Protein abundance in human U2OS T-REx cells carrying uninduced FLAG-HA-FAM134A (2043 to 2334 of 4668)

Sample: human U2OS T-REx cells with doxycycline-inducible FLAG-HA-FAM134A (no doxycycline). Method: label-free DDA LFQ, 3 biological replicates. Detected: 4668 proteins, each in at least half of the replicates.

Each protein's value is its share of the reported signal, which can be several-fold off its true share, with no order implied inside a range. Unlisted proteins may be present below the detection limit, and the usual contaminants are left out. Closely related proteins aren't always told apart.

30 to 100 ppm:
Gene,Protein name
ABCD3,ATP-binding cassette sub-family D member 3
ABI1,Abl interactor 1
ABRACL,Costars family protein ABRACL
ABRAXAS2,BRISC complex subunit Abraxas 2
ACAD9,"Complex I assembly factor ACAD9, mitochondrial"
ACADSB,"Short/branched chain specific acyl-CoA dehydrogenase, mitochondrial"
ACTR10,Actin-related protein 10
AFG2A,ATPase family gene 2 protein homolog A
AGL,Glycogen debranching enzyme
AIFM2,Ferroptosis suppressor protein 1
ALDH4A1,"Delta-1-pyrroline-5-carboxylate dehydrogenase, mitochondrial"
APPL1,DCC-interacting protein 13-alpha
ARF6,ADP-ribosylation factor 6
ARHGAP29,Rho GTPase-activating protein 29
ARHGEF2,Rho guanine nucleotide exchange factor 2
ARHGEF7,Rho guanine nucleotide exchange factor 7
BCAS2,Pre-mRNA-splicing factor SPF27
BIN1,Myc box-dependent-interacting protein 1
BMI1,Polycomb complex protein BMI-1
BPNT2,"Golgi-resident adenosine 3',5'-bisphosphate 3'-phosphatase"
BRIX1,Ribosome biogenesis protein BRX1 homolog
BROX,BRO1 domain-containing protein BROX
BTAF1,TATA-binding protein-associated factor 172
BTF3L4,Transcription factor BTF3 homolog 4
BYSL,Bystin
C8orf82,UPF0598 protein C8orf82
CAB39,Calcium-binding protein 39
CAPRIN1,Caprin-1
CASP7,Caspase-7
CASP8,Caspase-8
CCDC22,Coiled-coil domain-containing protein 22
CCDC50,Coiled-coil domain-containing protein 50
CCNT1,Cyclin-T1
CDC123,Translation initiation factor eIF2 assembly protein
CDK4,Cyclin-dependent kinase 4
CDK7,Cyclin-dependent kinase 7
CDK9,Cyclin-dependent kinase 9
CFDP1,Craniofacial development protein 1
CHERP,Calcium homeostasis endoplasmic reticulum protein
CISD2,CDGSH iron-sulfur domain-containing protein 2
CLPTM1,Putative lipid scramblase CLPTM1
COASY,Bifunctional coenzyme A synthase
COX6C,Cytochrome c oxidase subunit 6C
CPSF1,Cleavage and polyadenylation specificity factor subunit 1
CREBBP,CREB-binding protein
CSK,Tyrosine-protein kinase CSK
CT45A2/CT45A9/CT45A8/…,Cancer/testis antigen family 45 member A2
CTBP1,C-terminal-binding protein 1
CTSC,Dipeptidyl peptidase 1
CUL3,Cullin-3
CWF19L1,CWF19-like protein 1
DAZAP1,DAZ-associated protein 1
DBN1,Drebrin
DCK,Deoxycytidine kinase
DCPS,m7GpppX diphosphatase
DDAH2,Putative hydrolase DDAH2
DHFR,Dihydrofolate reductase
DHPS,Deoxyhypusine synthase
DHRS4/DHRS4L1,Dehydrogenase/reductase SDR family member 4
DHX29,ATP-dependent RNA helicase DHX29
DHX36,ATP-dependent DNA/RNA helicase DHX36
DKC1,H/ACA ribonucleoprotein complex subunit DKC1
DLG1,Disks large homolog 1
DNAJA4,DnaJ homolog subfamily A member 4
EHBP1L1,EH domain-binding protein 1-like protein 1
ELP2,Elongator complex protein 2
EMC2,ER membrane protein complex subunit 2
EPG5,Ectopic P granules protein 5 homolog
ERAL1,"GTPase Era, mitochondrial"
ERI3,ERI1 exoribonuclease 3
EXOC4,Exocyst complex component 4
EXOSC4,Exosome complex component RRP41
EXOSC9,Exosome complex component RRP45
FADD,FAS-associated death domain protein
FAHD1,"Oxaloacetate tautomerase FAHD1, mitochondrial"
FAM210A,Protein FAM210A
FANCI,Fanconi anemia group I protein
FBL,rRNA 2'-O-methyltransferase fibrillarin
FIS1,Mitochondrial fission 1 protein
FNTA,Protein farnesyltransferase/geranylgeranyltransferase type-1 subunit alpha
FRYL,Protein furry homolog-like
GALNT7,N-acetylgalactosaminyltransferase 7
GAN,Gigaxonin
GIT1,ARF GTPase-activating protein GIT1
GNA11,Guanine nucleotide-binding protein subunit alpha-11
GNE,Bifunctional UDP-N-acetylglucosamine 2-epimerase/N-acetylmannosamine kinase
GNG5,Guanine nucleotide-binding protein G(I)/G(S)/G(O) subunit gamma-5
GNPDA2,Glucosamine-6-phosphate deaminase 2
GOSR1,Golgi SNAP receptor complex member 1
GRWD1,Glutamate-rich WD repeat-containing protein 1
GSTK1,Glutathione S-transferase kappa 1
GTF2F1,General transcription factor IIF subunit 1
GTF2I,General transcription factor II-I
H1-2,Histone H1.2
HARS2,"Histidine--tRNA ligase, mitochondrial"
HECTD1,E3 ubiquitin-protein ligase HECTD1
HERC4,Probable E3 ubiquitin-protein ligase HERC4
HK2,Hexokinase-2
HLTF,Helicase-like transcription factor
HMBS,Porphobilinogen deaminase
HNRNPH2,Heterogeneous nuclear ribonucleoprotein H2
HOOK3,Protein Hook homolog 3
HP1BP3,Heterochromatin protein 1-binding protein 3
HSDL1,Inactive hydroxysteroid dehydrogenase-like protein 1
IDH2,"Isocitrate dehydrogenase [NADP], mitochondrial"
IDI1,Isopentenyl-diphosphate Delta-isomerase 1
ITGB5,Integrin beta-5
KIAA1143,Uncharacterized protein KIAA1143
KIF2A,Kinesin-like protein KIF2A
KIF3B,Kinesin-like protein KIF3B
KIFBP,KIF-binding protein
KNTC1,Kinetochore-associated protein 1
KPNA1,Importin subunit alpha-5
LAMTOR5,Ragulator complex protein LAMTOR5
LARP7,La-related protein 7
LARS2,"Leucine--tRNA ligase, mitochondrial"
LCMT1,Leucine carboxyl methyltransferase 1
LSM4,U6 snRNA-associated Sm-like protein LSm4
LSM5,U6 snRNA-associated Sm-like protein LSm5
LSM6,U6 snRNA-associated Sm-like protein LSm6
LZTFL1,Leucine zipper transcription factor-like protein 1
MAGEA1,Melanoma-associated antigen 1
MAGEB2,Melanoma-associated antigen B2
MAIP1,"m-AAA protease-interacting protein 1, mitochondrial"
MAP2K4,Dual specificity mitogen-activated protein kinase kinase 4
MAPK14,Mitogen-activated protein kinase 14
MED20,Mediator of RNA polymerase II transcription subunit 20
METTL3,N(6)-adenosine-methyltransferase catalytic subunit METTL3
MICALL1,MICAL-like protein 1
MLLT11,Protein AF1q
MOV10,Helicase MOV-10
MRPL14,Large ribosomal subunit protein uL14m
MRPL16,Large ribosomal subunit protein uL16m
MRPL19,Large ribosomal subunit protein bL19m
MRPL41,Large ribosomal subunit protein mL41
MRPL43,Large ribosomal subunit protein mL43
MRPL44,Large ribosomal subunit protein mL44
MRPL49,Large ribosomal subunit protein mL49
MRPL50,Large ribosomal subunit protein mL50
MRPS10,Small ribosomal subunit protein uS10m
MRPS17,Small ribosomal subunit protein uS17m
MRPS25,Small ribosomal subunit protein mS25
MTOR,Serine/threonine-protein kinase mTOR
MYBBP1A,Myb-binding protein 1A
NAA25,"N-alpha-acetyltransferase 25, NatB auxiliary subunit"
NCBP1,Nuclear cap-binding protein subunit 1
NDRG2,Protein NDRG2
NDUFV1,"NADH dehydrogenase [ubiquinone] flavoprotein 1, mitochondrial"
NOB1,RNA-binding protein NOB1
NOP58,Nucleolar protein 58
NR2C1,Nuclear receptor subfamily 2 group C member 1
NTPCR,Cancer-related nucleoside-triphosphatase
NUMB,Protein numb homolog
NUP107,Nuclear pore complex protein Nup107
NUP160,Nuclear pore complex protein Nup160
OSBPL11,Oxysterol-binding protein-related protein 11
P3H3,Prolyl 3-hydroxylase 3
PABPN1/BCL2L2,Polyadenylate-binding protein 2
PAK1,Serine/threonine-protein kinase PAK 1
PCK2,"Phosphoenolpyruvate carboxykinase [GTP], mitochondrial"
PDLIM2,PDZ and LIM domain protein 2
PEX14,Peroxisomal membrane protein PEX14
PFKFB2,"6-phosphofructo-2-kinase/fructose-2,6-bisphosphatase 2"
PHLDB1,Pleckstrin homology-like domain family B member 1
PI4K2A,Phosphatidylinositol 4-kinase type 2-alpha
PIGT,GPI-anchor transamidase component PIGT
PIH1D1,PIH1 domain-containing protein 1
PIP5K1A,Phosphatidylinositol 4-phosphate 5-kinase type-1 alpha
PISD,"Phosphatidylserine decarboxylase proenzyme, mitochondrial"
PKN2,Serine/threonine-protein kinase N2
PLEK2,Pleckstrin-2
PLEKHA5,Pleckstrin homology domain-containing family A member 5
PLP2,Proteolipid protein 2
PLRG1,Pleiotropic regulator 1
PLS1,Plastin-1
POLA2,DNA polymerase alpha subunit B
POLD2,DNA polymerase delta subunit 2
POLE3,DNA polymerase epsilon subunit 3
POLR2A,DNA-directed RNA polymerase II subunit RPB1
PPCS,Phosphopantothenate--cysteine ligase
PPIL1,Peptidyl-prolyl cis-trans isomerase-like 1
PPP4R2,Serine/threonine-protein phosphatase 4 regulatory subunit 2
PPP4R3A,Serine/threonine-protein phosphatase 4 regulatory subunit 3A
PREB,Guanine nucleotide-exchange factor SEC12
PRMT3,Protein arginine N-methyltransferase 3
PURB,Transcriptional regulator protein Pur-beta
PUS1,Pseudouridylate synthase 1 homolog
PVR,Poliovirus receptor
PWP1,Periodic tryptophan protein 1 homolog
RACGAP1,Rac GTPase-activating protein 1
RAD23A,UV excision repair protein RAD23 homolog A
RBM14,RNA-binding protein 14
RBM17,Splicing factor 45
RIN1,Ras and Rab interactor 1
RPL39P5/RPL39,Putative ribosomal protein eL39-like 5
RRAS2,Ras-related protein R-Ras2
RTF2,Replication termination factor 2
SDF2L1,Stromal cell-derived factor 2-like protein 1
SERF2,Small EDRK-rich factor 2
SF3B6,Splicing factor 3B subunit 6
SHCBP1,SHC SH2 domain-binding protein 1
SLC16A1,Monocarboxylate transporter 1
SLC25A1,"Tricarboxylate transport protein, mitochondrial"
SLC25A11,Mitochondrial 2-oxoglutarate/malate carrier protein
SLC30A1,Proton-coupled zinc antiporter SLC30A1
SLC35A4,SLC35A4 upstream open reading frame protein
SMTN,Smoothelin
SNRPA,U1 small nuclear ribonucleoprotein A
SNRPC,U1 small nuclear ribonucleoprotein C
SNX27,Sorting nexin-27
SPTLC1,Serine palmitoyltransferase 1
SRXN1,Sulfiredoxin-1
STAMBP,STAM-binding protein
STRN3,Striatin-3
STT3B,Dolichyl-diphosphooligosaccharide--protein glycosyltransferase subunit STT3B
STXBP2,Syntaxin-binding protein 2
TAB1,TGF-beta-activated kinase 1 and MAP3K7-binding protein 1
TBC1D15,TBC1 domain family member 15
TBC1D4,TBC1 domain family member 4
TCP11L1,T-complex protein 11-like protein 1
THYN1,Thymocyte nuclear protein 1
TIMM10,Mitochondrial import inner membrane translocase subunit Tim10
TMEM214,Transmembrane protein 214
TMPO,"Lamina-associated polypeptide 2, isoform alpha"
TMX2,Thioredoxin-related transmembrane protein 2
TOR1B,Torsin-1B
TP53RK,EKC/KEOPS complex subunit TP53RK
TRIM33,E3 ubiquitin-protein ligase TRIM33
TRIM47,E3 ubiquitin-protein ligase TRIM47
TRIP11,Thyroid receptor-interacting protein 11
TTN,Titin
TUBGCP3,Gamma-tubulin complex component 3
UBAP2,Ubiquitin-associated protein 2
UBE2V2,Ubiquitin-conjugating enzyme E2 variant 2
UBE3A,Ubiquitin-protein ligase E3A
UBL4A,Ubiquitin-like protein 4A
UBL5,Ubiquitin-like protein 5
URM1,Ubiquitin-related modifier 1
USP22,Ubiquitin carboxyl-terminal hydrolase 22
USP24,Ubiquitin carboxyl-terminal hydrolase 24
UTP4,U3 small nucleolar RNA-associated protein 4 homolog
WASF2,Actin-binding protein WASF2
WDR6,tRNA (34-2'-O)-methyltransferase regulator WDR6
YAP1,Transcriptional coactivator YAP1
ZNFX1,NFX1-type zinc finger-containing protein 1

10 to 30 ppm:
Symbol,Protein
AAGAB,Alpha- and gamma-adaptin-binding protein p34
ABLIM1,Actin-binding LIM protein 1
APIP,Methylthioribulose-1-phosphate dehydratase
ARMC6,Armadillo repeat-containing protein 6
ATR,Serine/threonine-protein kinase ATR
BCLAF1,Bcl-2-associated transcription factor 1
BLM,RecQ-like DNA helicase BLM
CAMK2D,Calcium/calmodulin-dependent protein kinase type II subunit delta
CCDC25,Coiled-coil domain-containing protein 25
CDA,Cytidine deaminase
CMTR1,Cap-specific mRNA (nucleoside-2'-O-)-methyltransferase 1
EARS2,"Nondiscriminating glutamyl-tRNA synthetase EARS2, mitochondrial"
ERAP1,Endoplasmic reticulum aminopeptidase 1
FAM120A,Constitutive coactivator of PPAR-gamma-like protein 1
FASTKD2,"FAST kinase domain-containing protein 2, mitochondrial"
FUBP3,Far upstream element-binding protein 3
GNL1,Guanine nucleotide-binding protein-like 1
GTF3C5,General transcription factor 3C polypeptide 5
HDHD2,Haloacid dehalogenase-like hydrolase domain-containing protein 2
HEBP2,Heme-binding protein 2
IPO11,Importin-11
KATNAL2,Katanin p60 ATPase-containing subunit A-like 2
KIAA1217,Sickle tail protein homolog
M0QYT0,RRM domain-containing protein
MDN1,Midasin
MRPS31,Small ribosomal subunit protein mS31
NDUFAF2,NADH dehydrogenase [ubiquinone] 1 alpha subcomplex assembly factor 2
NIP7,60S ribosome subunit biogenesis protein NIP7 homolog
NUBP1,Cytosolic Fe-S cluster assembly factor NUBP1
PATL1,Protein PAT1 homolog 1
PITRM1,"Presequence protease, mitochondrial"
POLR2J/POLR2J3/POLR2J2,DNA-directed RNA polymerase II subunit RPB11-a
PPP1R2/PPP1R2B,Protein phosphatase inhibitor 2
RAB31,Ras-related protein Rab-31
RABGGTB,Geranylgeranyl transferase type-2 subunit beta
SCAMP3,Secretory carrier-associated membrane protein 3
SEPTIN5,Septin-5
SPART,Spartin
SRSF7,Serine/arginine-rich splicing factor 7
STK4,Serine/threonine-protein kinase 4
THUMPD3,tRNA (guanine(6)-N(2))-methyltransferase THUMP3
TRIM5,Tripartite motif-containing protein 5
TRUB1,Pseudouridylate synthase TRUB1
UBE2G2,Ubiquitin-conjugating enzyme E2 G2
VPS16,Vacuolar protein sorting-associated protein 16 homolog
VPS36,Vacuolar protein-sorting-associated protein 36
ZNRD2,Protein ZNRD2